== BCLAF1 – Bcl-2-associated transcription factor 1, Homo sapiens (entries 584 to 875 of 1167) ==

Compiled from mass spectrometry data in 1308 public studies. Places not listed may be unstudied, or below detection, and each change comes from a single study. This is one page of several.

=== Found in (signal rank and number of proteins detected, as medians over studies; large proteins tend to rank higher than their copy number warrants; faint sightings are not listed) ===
* astrocytes: rank 1300 of 4000 (3 studies, 420 to 1500)
* intestine: rank 980 of 2200 (1 study)
* alveolar type 2 epithelial cells: rank 1100 of 2600 (1 study)
* trophectoderm stem cells: rank 1200 of 3000 (1 study)
* breast tumor: rank 1400 of 4100 (7 studies, 680 to 1500)
* pancreatic islets: rank 1500 of 4700 (3 studies, 650 to 1900)
* IGROV1 cells: rank 1500 of 5200 (1 study)
* colon: rank 1400 of 4400 (6 studies, 840 to 2700)
* podocytes: rank 1200 of 2900 (1 study)
* dermal fibroblasts: rank 1600 of 5300 (8 studies, middle half 1200 to 1800)
* iPSC-derived midbrain dopaminergic neurons: rank 1800 of 6800 (2 studies, 1700 to 1800)
* lung tumor: rank 1400 of 4100 (4 studies, 900 to 1700)
* Huh-7 Lunet cells: rank 1100 of 2700 (1 study)
* olfactory mucosa: rank 1300 of 3300 (1 study)
* placental villi (Homo sapiens with Zika virus): rank 1200 of 3200 (1 study)
* CHP-212 cells: rank 960 of 1900 (1 study)
* placental villi: rank 1200 of 3200 (1 study)
* pancreas: rank 1300 of 3600 (6 studies, 690 to 2800)
* skin: rank 1400 of 4100 (6 studies, 1100 to 2200)
* neuroepithelial stem cells: rank 1300 of 3200 (1 study)
* CD3+ T cells: rank 1200 of 3100 (1 study)
* skull bone marrow: rank 1500 of 4300 (1 study)
* pancreatic stroma: rank 1600 of 5300 (1 study)
* HCA2 fibroblasts: rank 990 of 2000 (1 study)
* dorsolateral prefrontal cortex: rank 1200 of 2800 (1 study)
* iPSC-derived endothelial cells: rank 1800 of 6700 (1 study)
* adipose-derived stem cells: rank 1200 of 3100 (1 study)
* ascending colon: rank 1100 of 2300 (1 study)
* pheochromocytoma cells: rank 1400 of 3600 (1 study)
* embryo: rank 790 of 1200 (1 study)
* epidermis: rank 1100 of 2400 (2 studies, 1100 to 1200)
* heart: rank 1400 of 3500 (2 studies, 1100 to 1700)
* tonsil: rank 1400 of 3600 (2 studies, 1200 to 1600)
* oral squamous cell carcinoma tissue: rank 960 of 1700 (1 study)
* iPSC-derived skeletal muscle cells: rank 790 of 1200 (1 study)
* ReN-derived astrocytes: rank 1100 of 2300 (1 study)
* bone marrow mesenchymal stem cells: rank 1800 of 5500 (2 studies, 770 to 2700)
* A1847 cells: rank 1600 of 4400 (1 study)
* PL45 cells: rank 1200 of 2500 (1 study)
* cancer-associated fibroblasts: rank 2000 of 6700 (2 studies, 990 to 2900)
* CD8+ T cell clones: rank 1300 of 2800 (1 study)
* HBLAK cells: rank 1200 of 2400 (1 study)
* H4 neuroglioma cells: rank 1400 of 3500 (1 study)
* luminal progenitor cells: rank 1900 of 5800 (1 study)
* MDA-MB-231-LM2 cells: rank 1900 of 5600 (1 study)
* LS1034 cells: rank 2200 of 7900 (1 study)
* SCC61 cells: rank 1400 of 3300 (1 study)
* teratoma: rank 1500 of 3400 (1 study)
* CaOV3 cells: rank 1800 of 5000 (1 study)
* thyroid gland: rank 1600 of 4100 (2 studies, 1200 to 2000)
* UPMD2 cells: rank 1400 of 3200 (1 study)
* OCI-Ly1 cells: rank 2300 of 7900 (1 study)
* RERF-LC-KJ cells: rank 1500 of 3300 (1 study)
* intestinal epithelial cell monolayers: rank 1900 of 5500 (1 study)
* gingival fibroblasts (Homo sapiens with Human alphaherpesvirus 1): rank 1900 of 5200 (1 study)
* organotypic epidermis: rank 2100 of 6700 (1 study)
* monocyte-derived dendritic cells: rank 1200 of 2100 (1 study)
* small airway: rank 1300 of 2600 (1 study)
* bone marrow mesenchymal stromal cells: rank 1800 of 4800 (2 studies)
* OVSAHO cells: rank 1800 of 5000 (1 study)
* air-liquid interface bronchial epithelial cultures (Homo sapiens with Rhinovirus C): rank 1100 of 1900 (1 study)
* adrenal gland: rank 2200 of 6900 (2 studies, 2000 to 2300)
* NIH:OVCAR-3 cells: rank 1800 of 4900 (1 study)
* aortic smooth muscle cells: rank 1900 of 5300 (1 study)
* urinary bladder: rank 1800 of 4600 (1 study)
* germinal vesicle oocytes: rank 2000 of 6000 (1 study)
* primary hepatocytes: rank 1900 of 5400 (2 studies, 1800 to 2100)
* exocrine pancreas parenchyma: rank 1300 of 2500 (1 study)
* colorectal tumor: rank 1700 of 4000 (5 studies, 440 to 2200)
* tumor interstitial fluid: rank 1300 of 2200 (1 study)
* pancreatic stellate cells: rank 1700 of 4200 (1 study)
* cerebellar cortex: rank 1000 of 1500 (1 study)
* Hs 766T cells: rank 1300 of 2400 (2 studies, 1100 to 1500)
* placenta barrier model: rank 2200 of 7000 (1 study)
* hippocampal graft (Homo sapiens with Mus musculus): rank 2300 of 7600 (1 study)
* HGEK-16 gingival keratinocytes: rank 1500 of 3100 (1 study)
* prefrontal cortex: rank 2500 of 8500 (1 study)
* 2102Ep cells: rank 1500 of 3200 (1 study)
* BT12 cells: rank 1300 of 2400 (1 study)
* HBEC3-KT cells: rank 1800 of 4600 (1 study)
* CFPAC-1 cells: rank 1300 of 2200 (2 studies, 1200 to 1300)
* microglia: rank 2300 of 7200 (1 study)
* metastatic pancreatic ductal adenocarcinoma tumor: rank 2300 of 7000 (1 study)
* colon mucosa: rank 1700 of 3700 (4 studies, 1400 to 3400)
* middle temporal gyrus: rank 1600 of 3200 (1 study)
* patient-derived tumoroids: rank 2300 of 6600 (1 study)
* right atrium: rank 2000 of 5200 (2 studies, 1700 to 2300)
* sensorimotor cortex: rank 1600 of 3200 (1 study)
* epidermis of skin equivalent: rank 1700 of 3700 (1 study)
* soleus muscle: rank 1900 of 4700 (2 studies, 1600 to 2300)
* colon goblet cells: rank 2300 of 6800 (1 study)
* intestinal organoid monolayers (Homo sapiens with microbial community): rank 2300 of 6300 (1 study)
* IMR-90 cells: rank 2500 of 7500 (1 study)
* thyroid: rank 1300 of 1900 (1 study)
* pancreatic tumor epithelium: rank 1600 of 3200 (1 study)
* kidney tubulointerstitium: rank 2400 of 6800 (1 study)
* SNU-387 cells: rank 2300 of 6300 (2 studies, 1400 to 3200)
* Huh7 cells (Homo sapiens with Dengue virus): rank 1300 of 1800 (1 study)
* UMRC-2 cells: rank 1400 of 2400 (1 study)
* HGEK-16 gingival keratinocytes (Homo sapiens with Aggregatibacter aphrophilus): rank 1700 of 3300 (1 study)
* ileum: rank 1800 of 3500 (1 study)
* esophageal epithelium: rank 1500 of 2500 (1 study)
* cardiac organoids: rank 2200 of 5200 (2 studies, 2000 to 2300)
* bone marrow stromal stem cells: rank 1800 of 3700 (1 study)
* lung: rank 1700 of 3200 (6 studies, 1100 to 1900)
* nasal mucosa: rank 1900 of 4000 (1 study)
* entorhinal cortex: rank 2100 of 4800 (1 study)
* blastocyst: rank 2300 of 5800 (1 study)
* pelvis: rank 2300 of 5400 (1 study)
* Tig120 fibroblasts: rank 1800 of 3500 (1 study)
* low-density neutrophils: rank 1800 of 3200 (1 study)
* brain: rank 2100 of 4700 (5 studies, 1300 to 3100)
* circulating osteoprogenitor cells: rank 1700 of 2900 (1 study)
* HGEK-16 gingival keratinocytes (Homo sapiens with Aggregatibacter actinomycetemcomitans): rank 1800 of 3300 (1 study)
* cardiac fibroblasts: rank 1800 of 3200 (2 studies, 1200 to 2300)
* iPSC-derived macrophages: rank 2100 of 4500 (4 studies, 1100 to 2400)
* left ventricle: rank 2500 of 6200 (3 studies, 2400 to 3900)
* neutrophils: rank 1800 of 3200 (3 studies, 700 to 2200)
* UPMM3 cells: rank 1800 of 3200 (1 study)
* olfactory bulb: rank 1800 of 3000 (2 studies)
* left atrium: rank 2400 of 5300 (1 study)
* dental plaque (microbial community with Homo sapiens): rank 1600 of 2500 (1 study)
* hepatocytes: rank 2100 of 4300 (6 studies, 1200 to 2900)
* cerebral cortex: rank 2400 of 5600 (3 studies, 2000 to 3000)
* hepatocyte spheroids: rank 1800 of 3200 (1 study)
* epithelium overlying fibroblastic foci: rank 1600 of 2500 (1 study)
* paraganglioma: rank 1900 of 3500 (1 study)
* endometrium: rank 2100 of 4000 (1 study)
* coronary artery smooth muscle cells: rank 2000 of 3600 (2 studies, 1900 to 2100)
* occipital cortex: rank 2000 of 3800 (1 study)
* muscle-tendon tissue: rank 1800 of 3000 (1 study)
* vertebra: rank 2500 of 5700 (1 study)
* high-grade glioma: rank 1600 of 2300 (1 study)
* skin organoid epidermis: rank 2800 of 7100 (1 study)
* 3D bone model: rank 2000 of 3300 (1 study)
* fibroblastic foci: rank 1800 of 2700 (1 study)
* blood neutrophils: rank 2200 of 4200 (4 studies, 2000 to 2700)
* skeletal muscle: rank 2400 of 5100 (1 study)
* HGEK-16 gingival keratinocytes (Homo sapiens with Aggregatibacter aphrophilus with Aggregatibacter actinomycetemcomitans): rank 2000 of 3300 (1 study)
* hippocampus: rank 2400 of 4800 (3 studies, 2300 to 3200)
* liver: rank 2400 of 4800 (16 studies, middle half 1700 to 2600)
* pancreatic ductal adenocarcinoma xenograft (Homo sapiens with Mus musculus): rank 1800 of 2800 (1 study)
* subcutaneous adipose tissue: rank 2200 of 3900 (3 studies, 1300 to 2300)
* oral squamous cell carcinoma: rank 2300 of 4600 (1 study)
* thoracic aorta: rank 2900 of 6800 (1 study)
* medulla oblongata: rank 1900 of 2900 (1 study)
* stratum corneum: rank 2100 of 3500 (1 study)
* HEK293A cells: rank 2300 of 4400 (1 study)
* temporal cortex: rank 2500 of 4800 (2 studies, 2100 to 2900)
* premotor cortex: rank 2400 of 3700 (1 study)
* bile duct: rank 2600 of 4600 (1 study)
* MFM223 and MDA-MB-231 cells: rank 3200 of 6900 (1 study)
* cardiac microtissue: rank 2300 of 3300 (1 study)
* skull: rank 2900 of 5100 (1 study)
* perirhinal cortex: rank 2900 of 4900 (1 study)
* frontal cortex: rank 2500 of 3700 (3 studies, 2300 to 2600)
* right atrial appendage: rank 2700 of 3900 (1 study)
* 2-cell embryo: rank 3400 of 6100 (1 study)
* anterior lens capsule: rank 3400 of 5500 (1 study)
* kidney cortex: rank 3700 of 6200 (1 study)
* HFFF-TERT fibroblasts (Homo sapiens with human cytomegalovirus): rank 3700 of 5800 (1 study)
* myocardium: rank 3800 of 6000 (1 study)

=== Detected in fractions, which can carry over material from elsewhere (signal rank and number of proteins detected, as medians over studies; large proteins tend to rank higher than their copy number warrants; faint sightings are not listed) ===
* Huh7 cells, nucleus: rank 32 of 4200 (1 study)
* KU812 cells, RNA-binding proteome: rank 19 of 1400 (1 study)
* HAP1 cells, nucleus: rank 53 of 2400 (1 study)
* HEK293T cells, microsomes: rank 95 of 6400 (1 study)
* Huh7 cells, cytoplasm: rank 110 of 5700 (1 study)
* REH cells, nucleus: rank 55 of 1400 (1 study)
* stomach, ultrafiltrate below 10 kDa: rank 84 of 1700 (1 study)
* U2OS cells, chromatin: rank 130 of 3600 (2 studies)
* HEK293F cells, nucleus: rank 160 of 5100 (1 study)
* kidney organoids, extracellular matrix: rank 140 of 3500 (1 study)
* U2OS cells, microtubule-enriched residue: rank 130 of 2800 (1 study)
* HEK293 cells, Sarkosyl-soluble fraction: rank 140 of 3300 (1 study)
* HEK293 cells, chromatin: rank 170 of 4500 (1 study)
* coronary artery endothelial cells, nucleus: rank 94 of 1200 (1 study)
* foreskin fibroblasts, nucleus: rank 190 of 4500 (1 study)
* HEK293 cells, exported nanoparticle-condensate complexes: rank 170 of 2500 (1 study)
* colorectal cancer cell lines, culture medium: rank 230 of 4100 (1 study)
* HEK293 cells, nucleoplasm: rank 220 of 3700 (2 studies, 72 to 370)
* fibroblasts, nucleus (Homo sapiens with Murine respirovirus): rank 300 of 6600 (1 study)
* Jurkat cells, nucleus: rank 170 of 1900 (1 study)
* fibroblasts, nucleus: rank 330 of 6600 (1 study)
* KBM-7 cells, chromatin: rank 240 of 3200 (1 study)
* HEK293T cells, gel filtration complex fractions: rank 170 of 1500 (1 study)
* HEK293 cells, nucleus: rank 160 of 1200 (1 study)
* pancreatic cancer cell lines, culture medium: rank 300 of 4100 (1 study)
* HL-60 cells, nucleus: rank 180 of 1300 (1 study)
* lung cancer cell lines, culture medium: rank 320 of 4100 (1 study)
* MDA-MB-231 cells, nucleus: rank 380 of 4600 (1 study)
* HCT116 cells, nucleus: rank 330 of 3100 (4 studies, 180 to 760)
* RPE1 cells, chromatin: rank 430 of 4600 (1 study)
* HEK293 cells, polysome fractions 11-20: rank 320 of 2300 (1 study)
* U2OS cells, nucleus: rank 330 of 2300 (2 studies, 310 to 360)
* U2OS cells, SDS-insoluble fraction: rank 220 of 1000 (1 study)
* cancer-associated fibroblasts, culture medium: rank 450 of 4100 (1 study)
* SU-DHL-5 cells, chromatin: rank 430 of 3400 (1 study)
* HCT116 cells, cytoplasm: rank 460 of 3200 (1 study)
* kidney organoids, cellular fraction: rank 520 of 4100 (1 study)
* fibroblasts, mitochondria: rank 400 of 2300 (1 study)
* HEK293 cells, cytosol: rank 480 of 3500 (1 study)
* MDA-MB-231 cells, mitochondria: rank 390 of 2100 (1 study)
* KM12L4a cells, culture medium: rank 460 of 2700 (1 study)
* H1299 cells, nuclear inclusions: rank 520 of 3300 (1 study)
* A549 cells, nucleus: rank 350 of 1500 (1 study)
* HL-60 cells, SMA-resistant membranes: rank 350 of 1400 (1 study)
* RPMI 8226 cells, cell surface: rank 400 of 1700 (1 study)
* HBEC34-KT cells, culture medium: rank 710 of 5000 (1 study)
* fetal cortex cerebroids, cellular CHAPS-soluble fraction: rank 520 of 2700 (1 study)
* K562 cells, NP-40-soluble fraction: rank 740 of 5400 (1 study)
* engineered vascular tissue, ECM-enriched extract (guanidine): rank 910 of 7800 (1 study)
* SH-SY5Y cells, cell surface: rank 500 of 2300 (1 study)
* BLaER1 cells, chromatin: rank 730 of 4800 (1 study)
* MEG-01 cells, secretome: rank 530 of 2300 (1 study)
* HEK293T cells, extracellular vesicles: rank 710 of 4200 (1 study)
* engineered vascular tissue, soluble extract: rank 1000 of 8100 (1 study)
* IMR-90 cells, insoluble fraction: rank 960 of 7300 (1 study)
* 16HBE14o- cells, microvesicles: rank 700 of 3800 (1 study)
* T47D cells, mitochondria: rank 520 of 2100 (1 study)
* MIA PaCa-2 cells, culture medium: rank 600 of 2500 (1 study)
* MIA PaCa-2 cells, membranes: rank 570 of 2300 (1 study)
* MDS-L cells, nucleus: rank 580 of 2400 (1 study)
* 3D bone model, culture medium: rank 590 of 2300 (1 study)
* MCF-7 cells, extracellular vesicles: rank 570 of 2100 (1 study)
* PC-3 cells, membranes: rank 850 of 4600 (1 study)
* HD-MB03 cells, nucleus: rank 590 of 2200 (1 study)
* naive pluripotent stem cells, chromatin: rank 980 of 5600 (1 study)
* rhabdomyosarcoma cells, membranes: rank 880 of 4500 (1 study)
* RPE1 cells, DNA-protein cross-links: rank 630 of 2200 (1 study)
* HEK293 cells, polysome fractions 9-10: rank 730 of 2900 (1 study)
* HCT116 cells, mitochondria: rank 740 of 2700 (1 study)
* fetal cortex cerebroids, soluble ECM fraction: rank 760 of 2800 (1 study)
* BEAS-2B cells, nucleus: rank 880 of 3600 (1 study)
* cerebral cortex, microvessels: rank 1200 of 6100 (1 study)
* iPSC-derived cardiac fibroblast matrix, decellularized extracellular matrix: rank 1300 of 5700 (1 study)
* angular gyrus, sarkosyl-insoluble fraction: rank 1500 of 7500 (1 study)
* Jurkat cells, extracellular vesicles: rank 1300 of 4600 (1 study)
* glioblastoma cells, mitochondria-associated membranes: rank 2200 of 7500 (1 study)

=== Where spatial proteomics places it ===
* nucleus: U2OS cells, NCI-H1568 cells, NCI-H2009 cells, NCI-H727 cells, HEK293 cells, SGBS adipocytes, THP-1 cells, iNeurons, HCT116 cells

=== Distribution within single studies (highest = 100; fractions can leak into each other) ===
* HCC2157 cells 100, HCC1599 cells 70, BT-549 cells 55, SUM185PE cells 53, down to MDA-MB-231 cells 36
* cortical neurons 100, induced pluripotent stem cells 37, neural progenitor cells 32
* embryoid bodies 100, induced pluripotent stem cells 74, foreskin fibroblasts 54
* MM6 cells 100, OCI-AML2 cells 95, UT-7 cells 94, HEL92.1.7 cells 85, down to HL-60 cells 41
* HEK293T cells 100, Jurkat cells 77, CAL-33 cells 60, SK-N-AS cells 41
* HEK293T cells 100, HCT116 cells 78, U2OS cells 59, RPE1 cells 54
* MIA PaCa-2 cells 100, HPAC cells 84, PANC-1 cells 65, Panc 10.05 cells 58, down to AsPC-1 cells 53
* NCI-H23 cells culture medium 100, NCI-H1975 cells culture medium 72, NCI-H1437 cells culture medium 42
* GIN31 cells 100, GIN28 cells 92, GIN8 cells 86, astrocytes 44
* fractions of neural stem cells: nucleus 100, whole 40, cytosol 12
* fractions of HEK293T cells: microsomes 100, whole 53, REEP5-positive ER membrane vesicles 33
* fractions of HEK293T cells: microsomes 100, whole 40, SEC61b-positive ER membrane vesicles 37

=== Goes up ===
* 3D culture vs 2D adherent culture, control shGFP cells — human A673 Ewing sarcoma cells — 1.3× (n=3)
* SARS-CoV-2 infection vs mock — primary human brain astrocytes cultured from healthy cortical tissue — 1.4× (n=3)
* HIV-1 and SARS-CoV-2 co-infection vs mock — primary human brain astrocytes cultured from healthy cortical tissue — 1.5× (n=3)
* triple-negative breast tumor vs matched adjacent non-tumor tissue — surgically resected breast tissue from patients with triple-negative breast cancer — 2.1× (n=9)
* INCB054329 vs vehicle in DSP-corrected organoids — human pluripotent stem cell-derived cardiac organoids (DM-matured) with corrected DSP gene — 1.7× (n=4)
* day 25 vs day 0 of differentiation — human cerebral organoids derived from stem cells — 1.6× (n=4)
* colorectal cancer tumor vs adjacent normal tissue — colon tissue from colorectal cancer patients — 2.6× (n=45)
* interferon gamma (600 ng/ml, 48 h) vs DMSO vehicle control — colorectal cancer patient-derived organoid cells expanded in culture — 1.4× (n=3)
* neurons vs neural progenitor cells — cortical neurons differentiated from human induced pluripotent stem cells vs neural progenitor cells differentiated from human induced pluripotent stem cells — 2.9× (n=6)
* cysteine vs untreated — human cultured cells — 1.7× (n=3)
* 50 µM mitragynine (24 h) vs DMSO vehicle — human HT-29 colorectal adenocarcinoma cells — 1.9× (n=5)
* poliovirus (3 h) vs mock — polysomes isolated from human Huh7 cells — 6.4× (n=3)
* poliovirus (4 h) vs mock — polysomes isolated from human Huh7 cells — 6.4× (n=3)
* iPSC 201B7 vs parental dermal fibroblasts — human induced pluripotent stem cells 201B7 vs human dermal fibroblasts HDF1388 in culture — 1.9× (n=3)
* day 7 of differentiation vs day 0 iPSCs — human Ff-I01 iPSCs differentiated into hepatocyte-like cells in 2D culture — 1.6× (n=3)
* day 9 of differentiation vs day 0 iPSCs — human Ff-I01 iPSCs differentiated into hepatocyte-like cells in 2D culture — 1.5× (n=3)
* day 11 of differentiation vs day 0 iPSCs — human Ff-I01 iPSCs differentiated into hepatocyte-like cells in 2D culture — 1.3× (n=3)
* day 17 of differentiation vs day 0 iPSCs — human Ff-I01 iPSCs differentiated into hepatocyte-like cells in 2D culture — 1.4× (n=2)
* differentiation day 3 (72 h) vs proliferating myoblasts (day -1) — immortalized human KM155C25 skeletal muscle satellite cells — 1.4× (n=3)
* differentiation day 4 (96 h) vs proliferating myoblasts (day -1) — immortalized human KM155C25 skeletal muscle satellite cells — 1.3× (n=3)
* hepatocellular carcinoma tumor vs adjacent non-tumor tissue — liver tissue from patients with hepatocellular carcinoma — 1.7× (n=124)
* palbociclib (7 days) vs DMSO — serum-free culture medium of human MDA-MB-231 breast cancer cells — 1.4× (n=3)
* wild-type COX4I1 cDNA vs empty vector — mitochondria isolated from COX4I1-knockout human MOLM-13 leukemia cells — 1.6× (n=3)
* 100 nM crenolanib vs DMSO control — extracellular vesicles secreted by human MOLM-14 acute myeloid leukemia cells — 1.9× (n=3)
* 10 nM crenolanib plus 50 nM HPI-1 vs DMSO control — extracellular vesicles secreted by human MOLM-14 acute myeloid leukemia cells — 1.6× (n=3)
* TGFb1 (20 ng/ml, 5 h) vs untreated, both with SETDB1 knockdown — conditioned medium of immortalized Duchenne muscular dystrophy human myotubes — 2× (n=3)
* pancreatoblastoma vs normal — formalin-fixed paraffin-embedded pancreas tissue from people — 1.8× (n=9)
* pancreatoblastoma vs acinar cell carcinoma — formalin-fixed paraffin-embedded pancreas tissue from people — 2.2× (n=10)
* long-term zinc treatment vs untreated — human PC-3 prostate cancer cells — 1.5× (n=3)
* PDIA1 knockdown vs scrambled control — human prostate cancer cells — 3.9× (n=5)
* FB23-2 (8 µM, 24 h) vs DMSO — patient-derived SU-DIPGXIII diffuse midline glioma cells — 1.9× (n=3)
* oxaliplatin vs untreated, both with scramble siRNA — human SW620 colorectal cancer cells — 2× (n=3)
* oxaliplatin vs untreated, both with OGT knockdown — human SW620 colorectal cancer cells — 2.5× (n=3)
* Pladienolide B (1.5 nM, 48 h) vs untreated — human SW620 colorectal adenocarcinoma cells — 1.3× (n=3)
* chronic vs acute stimulation at day 8 — in vitro stimulated primary human T cells — 3.1× (n=3)
* Semliki Forest virus infection vs mock — human THP-1 cells — 1.5× (n=4)
* TNF plus cycloheximide (24 h) vs before treatment — culture supernatant of human THP-1 cells — 2.3× (n=4)
* TNF plus Smac mimetic plus IDN-6556 (7 h) vs untreated — culture supernatant of human U937 cells — 2.1× (n=4)

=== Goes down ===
* actinomycin D + nutlin-3a vs untreated — human A549 lung carcinoma cells (lysate) — 1.5× (n=3)
* PRDX6 knockdown vs control siRNA, both with 4 Gy ionizing radiation — human A549 lung carcinoma cells — 1.7× (n=3)
* TWS119 (7 µmol/L) vs DMSO — chronically stimulated human primary CD8+ T cells expanded in culture — 1.8× (n=3)